## Rattus norvegicus Echs1 Enoyl-CoA hydratase, mitochondrial

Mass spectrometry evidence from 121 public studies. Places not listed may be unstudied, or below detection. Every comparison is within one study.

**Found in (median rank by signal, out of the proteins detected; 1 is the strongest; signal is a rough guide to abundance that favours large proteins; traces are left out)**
primary hepatocytes [#38 of 2200 (1 study)]
kidney tubules [#72 of 5900 (1 study)]
left ventricle [#80 of 5400 (1 study)]
glomerulus [#100 of 6200 (1 study)]
heart left ventricle [#90 of 3000 (6 studies, 41 to 190)]
right ventricle [#96 of 3200 (2 studies, 93 to 100)]
liver [#110 of 3000 (14 studies, middle half 76 to 130)]
left atrium [#170 of 5600 (1 study)]
right atrium [#170 of 5700 (1 study)]
heart [#120 of 2100 (14 studies, middle half 95 to 140)]
kidney [#150 of 2900 (5 studies, 110 to 370)]
heart ventricle [#140 of 2100 (1 study)]
cochlea [#180 of 2000 (1 study)]
Sertoli cells [#300 of 4400 (1 study)]
bone marrow mesenchymal stromal cells [#390 of 7300 (1 study)]
liver microtissues [#140 of 880 (1 study)]
muscle [#190 of 1400 (1 study)]
R28 cells [#330 of 4200 (1 study)]
lateral septum [#360 of 3800 (1 study)]
skeletal muscle [#300 of 2600 (2 studies, 220 to 380)]
atrial cardiomyocytes [#400 of 4400 (1 study)]
gastrocnemius muscle [#120 of 400 (1 study)]
plantaris muscle [#210 of 1100 (1 study)]
frontal cortex [#490 of 5800 (2 studies, 120 to 860)]
submandibular gland [#440 of 4700 (1 study)]
lung [#520 of 5100 (3 studies, 340 to 810)]
cerebral cortex [#480 of 3900 (1 study)]
cardiomyocytes [#470 of 3500 (4 studies, 130 to 750)]
colon [#380 of 1800 (1 study)]
cerebellar white matter [#630 of 4900 (1 study)]
thymus [#600 of 3800 (1 study)]
nucleus accumbens [#760 of 5900 (2 studies, 540 to 990)]
hippocampus [#670 of 4200 (10 studies, middle half 460 to 880)]
brain [#600 of 3000 (8 studies, middle half 450 to 780)]
NR8383 cells [#670 of 3700 (2 studies, 500 to 850)]
spinal cord [#830 of 5500 (4 studies, 710 to 1700)]
cultured neuronal cells [#910 of 6300 (1 study)]
visual cortex [#510 of 1900 (1 study)]
retina [#220 of 350 (1 study)]
spinal dorsal horn [#500 of 1700 (1 study)]
cerebrospinal fluid [#380 of 990 (1 study)]
cerebellum molecular layer [#910 of 5100 (1 study)]
oligodendrocyte precursor cells [#750 of 3400 (1 study)]
medial amygdala [#890 of 4500 (1 study)]
medial prefrontal cortex [#890 of 4500 (1 study)]
spleen [#680 of 2600 (1 study)]
cardiomyocyte-neuron co-culture [#680 of 2500 (1 study)]
neocortex [#800 of 3300 (1 study)]
neurointermediate lobe of pituitary [#1200 of 7400 (2 studies, 850 to 1600)]
testis [#800 of 3000 (4 studies, 700 to 1200)]
ovary [#720 of 2400 (1 study)]
INS-1E cells [#1200 of 6300 (2 studies, 940 to 1400)]
C6 cells [#430 of 770 (1 study)]
tibialis anterior muscle [#400 of 640 (1 study)]
prostate [#980 of 3900 (1 study)]
bronchoalveolar lavage fluid [#540 of 1100 (1 study)]
primitive heart tube [#1400 of 7100 (1 study)]
astrocytes [#810 of 2200 (2 studies, 520 to 1100)]
PC12 cells [#1000 of 3600 (1 study)]
trigeminal ganglion [#1400 of 4800 (1 study)]
INS-1 832/13 cells [#1100 of 3200 (1 study)]
RCS cells [#1200 of 3400 (1 study)]
INS-1 cells [#1600 of 5000 (1 study)]
heart primordium [#1900 of 7200 (1 study)]
spermatocytes [#1500 of 4300 (1 study)]
NR8383 macrophages [#860 of 1300 (1 study)]
cardiac fibroblasts [#1300 of 2800 (1 study)]
cortical neurons [#1500 of 3300 (2 studies, 1200 to 1800)]
spermatids [#1900 of 4200 (1 study)]

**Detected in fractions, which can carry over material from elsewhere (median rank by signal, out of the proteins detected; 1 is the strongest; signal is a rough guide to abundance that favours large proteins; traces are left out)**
outer renal cortex, depleted of abundant proteins [#57 of 1500 (1 study)]
juxtamedullary renal cortex, depleted of abundant proteins [#58 of 1500 (1 study)]
right ventricle, mitochondria [#76 of 2500 (1 study)]
heart, mitochondria [#91 of 790 (1 study)]
liver, microsomes [#380 of 5400 (1 study)]
cardiomyocytes, membranes and myofilaments [#210 of 1500 (1 study)]
kidney, mitochondria [#160 of 810 (1 study)]
primary hepatocytes, culture medium [#190 of 720 (1 study)]
frontal cortex, synaptosomes [#580 of 6700 (1 study)]
prefrontal cortex, synaptosomes [#320 of 1800 (1 study)]
prefrontal cortex, cytosol [#290 of 1200 (2 studies)]
hippocampus, synaptosomes [#430 of 2100 (1 study)]
INS-1E cells, membranes [#940 of 9300 (1 study)]
striatum, membranes [#500 of 2400 (1 study)]
hippocampus, synaptoneurosomes [#650 of 3800 (1 study)]
cultured neurons, membranes [#670 of 2300 (1 study)]

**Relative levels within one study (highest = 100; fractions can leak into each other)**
left ventricle 100, right ventricle 96, right atrium 34, left atrium 31
heart 100, liver 63, kidney 44, skeletal muscle 24, down to testis 4
kidney 100, skeletal muscle 34, lung 12, testis 8
liver 100, kidney 76, brain 15, testis 10
fractions of INS-1E cells: membranes 100, whole 59, nucleus 19, cytoplasm 3

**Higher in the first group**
3 days of differentiation vs undifferentiated myoblasts, in membrane-enriched fraction of rat L6 myoblast cell line differentiated into myotubes: 1.3-fold (n=3)
7-day myotubes vs undifferentiated myoblasts, in membrane-enriched fraction of rat L6 myoblast cell line differentiated into myotubes: 1.8-fold (n=3)
Torin1 vs untreated, wild type, in rat RCS chondrosarcoma cells: 1.7-fold (n=4)

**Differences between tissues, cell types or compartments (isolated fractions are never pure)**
synaptic vesicle fraction vs synaptosome fraction, in Rattus norvegicus brain: 4.4-fold lower (n=3)
brain vs liver, in Rattus norvegicus: 6.4-fold lower (n=3)
cardiac fibroblasts vs cardiomyocytes, in Rattus norvegicus: 3-fold lower (n=3)
cytoplasm vs total lysate, in Rattus norvegicus INS-1E cells: 28-fold lower (n=3)
nucleus vs total lysate, in Rattus norvegicus INS-1E cells: 3-fold lower (n=3)
kidney vs lung, in Rattus norvegicus: 7.2-fold higher (n=8, technical repeats)
left atrium vs left ventricle, in heart tissue of rats: 3.2-fold lower (n=3)
liver vs brain, in Rattus norvegicus: 7.9-fold higher (n=8, technical repeats)
lung vs kidney, in Rattus norvegicus: 8.6-fold lower (n=4)
right atrium vs right ventricle, in heart tissue of rats: 2.8-fold lower (n=3)
skeletal muscle vs heart, in Rattus norvegicus: 3.4-fold lower (n=8, technical repeats)
leg muscle vs kidney, in Rattus norvegicus: 2.7-fold lower (n=4)
testis vs liver, both fresh frozen, in Rattus norvegicus: 8.7-fold lower (n=4)
testis vs kidney, in Rattus norvegicus: 12-fold lower (n=4)
testis vs liver, in Rattus norvegicus: 7.7-fold lower (n=3)